Mus musculus Appl1 DCC-interacting protein 13-alpha [Q8K3H0] (entries 1 to 163 of 327)

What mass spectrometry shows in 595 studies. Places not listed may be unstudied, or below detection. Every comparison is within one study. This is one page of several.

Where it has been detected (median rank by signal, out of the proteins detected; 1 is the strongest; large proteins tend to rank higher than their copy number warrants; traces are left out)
  glomeruli: no. 670 of 9700 (1 study)
  cortical neurons (Mus musculus with West Nile virus): no. 530 of 4800 (1 study)
  midbrain: no. 600 of 5100 (1 study)
  kidney glomerulus: no. 810 of 8800 (1 study)
  peritoneal mast cells: no. 600 of 4700 (1 study)
  glomerular endothelial cells: no. 700 of 4000 (1 study)
  peripheral nerve: no. 610 of 2900 (1 study)
  thalamus: no. 1100 of 8800 (1 study)
  olfactory bulb: no. 700 of 3600 (3 studies, 680 to 1100)
  muscle stem cells: no. 900 of 5900 (2 studies, 740 to 1100)
  podocytes: no. 890 of 5500 (2 studies, 850 to 930)
  mesangial cells: no. 730 of 3500 (1 study)
  prefrontal cortex: no. 940 of 5600 (4 studies, 750 to 1100)
  thoracic aorta: no. 1100 of 7900 (1 study)
  liver sinusoidal endothelial cells: no. 1100 of 6500 (1 study)
  frontal cortex: no. 970 of 5400 (2 studies, 890 to 1000)
  liver endothelial cells: no. 860 of 4100 (1 study)
  hypothalamus: no. 1100 of 6000 (7 studies, 690 to 2100)
  striatum: no. 1100 of 4900 (10 studies, middle half 930 to 1300)
  cerebral cortex: no. 1000 of 4500 (15 studies, middle half 830 to 1200)
  cortical neurons: no. 1100 of 5200 (8 studies, middle half 980 to 1600)
  glomerulus: no. 1100 of 5100 (4 studies, 860 to 2100)
  cortex: no. 1000 of 4200 (3 studies, 990 to 1400)
  brain: no. 1100 of 4400 (45 studies, middle half 930 to 1400)
  forebrain excitatory neurons: no. 1100 of 4700 (1 study)
  subcutaneous adipose tissue: no. 1300 of 6200 (2 studies, 860 to 1700)
  inhibitory forebrain neurons: no. 1000 of 3800 (1 study)
  B cells: no. 1400 of 6800 (2 studies, 1100 to 1700)
  corpus callosum: no. 1200 of 5100 (2 studies, 1200 to 1300)
  bone marrow: no. 1500 of 7600 (2 studies, 640 to 2400)
  heart left ventricle: no. 1300 of 5000 (3 studies, 950 to 1600)
  hippocampus: no. 1200 of 4200 (43 studies, middle half 920 to 1400)
  visceral adipose tissue: no. 1400 of 6300 (2 studies, 890 to 1900)
  neural retina: no. 1400 of 6200 (2 studies, 1200 to 1600)
  cortico-hippocampal neurons: no. 1100 of 3800 (1 study)
  lymph node T cells: no. 1500 of 7000 (1 study)
  pericytes: no. 1300 of 5000 (1 study)
  induced regulatory T cells: no. 1100 of 3800 (1 study)
  dentate gyrus granule cell layer: no. 1100 of 3700 (1 study)
  IMG microglial cells: no. 1600 of 7700 (2 studies, 360 to 2900)
  dorsal root ganglion macrophages: no. 800 of 1900 (1 study)
  spinal cord macrophages: no. 1700 of 8400 (1 study)
  left atrium: no. 1400 of 5300 (2 studies, 1300 to 1400)
  aorta: no. 1300 of 4400 (3 studies, 1100 to 1400)
  activated B cells: no. 1700 of 7800 (2 studies, 1500 to 1900)
  right atrium: no. 1400 of 5500 (2 studies, 1300 to 1600)
  hippocampal neurons: no. 1700 of 7300 (2 studies, 1400 to 1900)
  gastrocnemius muscle: no. 1200 of 4100 (3 studies, 530 to 1800)
  cancer-associated fibroblasts: no. 1400 of 5500 (1 study)
  peritoneal exudate cells: no. 1300 of 4700 (1 study)
  sciatic nerve: no. 1400 of 5500 (6 studies, 590 to 2200)
  Th2 cells: no. 1700 of 7200 (2 studies, 1600 to 1700)
  MH22a cells: no. 1600 of 6300 (1 study)
  quadriceps muscle: no. 1300 of 4200 (2 studies, 570 to 2000)
  hippocampal CA pyramidal cell layer: no. 1200 of 3800 (1 study)
  cecum: no. 1300 of 4200 (1 study)
  lung: no. 1500 of 5700 (18 studies, middle half 1200 to 1900)
  subcutaneous white adipose tissue: no. 1600 of 6100 (3 studies, 1200 to 2700)
  gonadal adipose tissue: no. 1600 of 6400 (1 study)
  cortical astrocytes: no. 1600 of 6500 (1 study)
  nucleus pulposus: no. 1300 of 4300 (1 study)
  retina: no. 1400 of 4400 (13 studies, middle half 1100 to 1700)
  cerebellum: no. 1400 of 4500 (10 studies, middle half 1200 to 1600)
  brainstem: no. 1500 of 5000 (2 studies, 1100 to 1800)
  paw skin: no. 1700 of 6900 (2 studies, 1600 to 1900)
  cytotoxic T cells: no. 1700 of 6600 (5 studies, 1700 to 2500)
  brain endothelial cells: no. 1300 of 3700 (6 studies, 350 to 1800)
  right ventricle: no. 1500 of 4900 (3 studies, 1300 to 2200)
  dentate gyrus: no. 1300 of 3800 (2 studies, 1200 to 1400)
  spermatocytes: no. 1800 of 7000 (1 study)
  primary neurons: no. 2000 of 9200 (1 study)
  nucleus accumbens: no. 1300 of 3500 (2 studies, 1000 to 1500)
  activated CD4+ T cells: no. 1500 of 4600 (2 studies, 1100 to 1800)
  large intestine: no. 1800 of 7300 (1 study)
  aortic arch: no. 950 of 1900 (2 studies, 850 to 1100)
  ovary: no. 1800 of 6900 (2 studies, 1600 to 1900)
  left ventricle: no. 1500 of 4800 (5 studies, 1300 to 2100)
  mast cells: no. 1800 of 6600 (1 study)
  motor cortex: no. 1000 of 2100 (1 study)
  diaphragm: no. 1700 of 6100 (1 study)
  cortical cultures: no. 1500 of 4200 (1 study)
  tendon: no. 1300 of 3600 (1 study)
  neural progenitor cells: no. 1500 of 4600 (2 studies)
  dorsal root ganglion: no. 2000 of 7900 (3 studies, 1200 to 2200)
  mini-oocytes: no. 1800 of 6000 (1 study)
  medial prefrontal cortex: no. 1100 of 2400 (1 study)
  spleen: no. 1900 of 6600 (11 studies, middle half 1600 to 2300)
  spinal cord: no. 1300 of 3400 (4 studies, 1100 to 1800)
  cardiomyocytes: no. 1800 of 5800 (2 studies, 1300 to 2200)
  soleus muscle: no. 1600 of 4800 (5 studies, 1300 to 2100)
  forebrain: no. 1600 of 4700 (2 studies, 1000 to 2200)
  cortical cultures (Mus musculus with Human alphaherpesvirus 1): no. 1500 of 4100 (1 study)
  bone marrow neutrophils: no. 1500 of 4000 (3 studies, 1300 to 2500)
  cultured hippocampal neurons: no. 1600 of 4400 (1 study)
  cortical thymic epithelial cells: no. 1300 of 2900 (1 study)
  muscle-tendon junction: no. 1400 of 3400 (1 study)
  bone marrow pro/pre-B cells: no. 1600 of 4200 (1 study)
  T cells: no. 2000 of 6800 (2 studies, 1800 to 2200)
  ventral tegmental area: no. 1400 of 3200 (1 study)
  embryonic cerebral cortex: no. 2000 of 6200 (2 studies, 1500 to 2400)
  CD4+ T cells: no. 2100 of 7100 (7 studies, 1800 to 2700)
  neocortex: no. 1800 of 5100 (1 study)
  lung neutrophils: no. 1600 of 4000 (2 studies, 1300 to 1800)
  LM3 cells: no. 1900 of 5800 (1 study)
  proximal colon: no. 2000 of 5900 (1 study)
  stomach: no. 2200 of 7700 (3 studies, 1800 to 2800)
  muscle: no. 1500 of 3500 (2 studies, 1100 to 1900)
  gonadal white adipocytes: no. 2200 of 7600 (1 study)
  retinal progenitor cells: no. 1800 of 4700 (1 study)
  aortic root: no. 1300 of 2400 (1 study)
  GT1-7 cells: no. 1600 of 3700 (1 study)
  astrocytes: no. 2100 of 6800 (2 studies, 2000 to 2300)
  embryo head: no. 2200 of 7400 (1 study)
  forepaw: no. 1500 of 3500 (1 study)
  epididymal white adipose tissue: no. 1800 of 4800 (5 studies, 1300 to 2600)
  fibroblasts: no. 2400 of 7900 (1 study)
  spinal cord neural stem cells: no. 1900 of 5400 (1 study)
  AML cells: no. 2000 of 5600 (1 study)
  testis: no. 1900 of 5200 (9 studies, middle half 1500 to 2200)
  preosteoclasts: no. 2000 of 5600 (1 study)
  spleen B cells: no. 2100 of 5900 (2 studies, 1900 to 2200)
  NSC-34 cells: no. 2100 of 6300 (1 study)
  pancreatic islets: no. 2100 of 5900 (5 studies, 1700 to 2500)
  colon epithelial cells: no. 2300 of 7300 (2 studies, 1900 to 2700)
  rectus femoris muscle: no. 1400 of 2700 (1 study)
  heart: no. 1700 of 4200 (26 studies, middle half 1500 to 2000)
  kidney tubules: no. 2100 of 6100 (2 studies, 2000 to 2200)
  circle of Willis: no. 1700 of 4000 (1 study)
  lung tumor: no. 1900 of 5000 (2 studies, 1300 to 2500)
  kidney: no. 2100 of 5800 (20 studies, middle half 1800 to 2300)
  superior mesenteric artery: no. 1300 of 2400 (1 study)
  spermatogonia: no. 2100 of 5900 (2 studies, 2000 to 2200)
  marginal zone B cells: no. 1900 of 4900 (1 study)
  thymus: no. 2400 of 7800 (3 studies, 1200 to 2700)
  splenic marginal zone B cells: no. 1900 of 4900 (1 study)
  spleen T cells: no. 1600 of 3300 (1 study)
  neural stem cells: no. 2200 of 6500 (2 studies, 1700 to 2800)
  cardiac outflow tract: no. 2200 of 6200 (1 study)
  blood progenitor cells: no. 2500 of 8300 (1 study)
  C2C12 cells: no. 2200 of 6100 (2 studies, 1800 to 2500)
  pancreas: no. 2400 of 7400 (2 studies, 2000 to 2900)
  late 2-cell embryo: no. 2000 of 5200 (2 studies, 1800 to 2300)
  bone marrow-derived macrophages: no. 2200 of 6200 (8 studies, middle half 1800 to 2500)
  adipose tissue: no. 2300 of 6500 (1 study)
  full-grown oocytes: no. 1900 of 4200 (1 study)
  pluripotent stem cells: no. 2400 of 7000 (1 study)
  spinal cord stem cell cultures: no. 2000 of 4900 (1 study)
  bone marrow inflammatory monocytes: no. 2400 of 6700 (1 study)
  embryonic fibroblasts: no. 2300 of 6400 (19 studies, middle half 2000 to 2900)
  round spermatids: no. 2300 of 6100 (2 studies, 1800 to 2800)
  blood myeloid cells: no. 2300 of 6000 (1 study)
  tibialis anterior muscle: no. 1600 of 3000 (1 study)
  CD8+ T cells: no. 2400 of 6500 (14 studies, middle half 2200 to 2800)
  naive CD8+ T cells: no. 2100 of 4700 (2 studies, 1700 to 2400)
  tenocytes: no. 2400 of 6200 (1 study)
  natural killer cells: no. 2000 of 4600 (2 studies, 1900 to 2100)
  skeletal muscle: no. 1800 of 3700 (11 studies, middle half 1500 to 2300)
  microglia: no. 2400 of 6100 (8 studies, middle half 1900 to 2900)
  activated splenocytes: no. 2100 of 5000 (1 study)
  skin: no. 1600 of 2700 (3 studies, 1400 to 2200)
  MutuDC cells: no. 2400 of 6400 (1 study)
  mammary tumor cells: no. 1600 of 2700 (1 study)
  colon (Mus musculus with Citrobacter rodentium): no. 2100 of 4700 (1 study)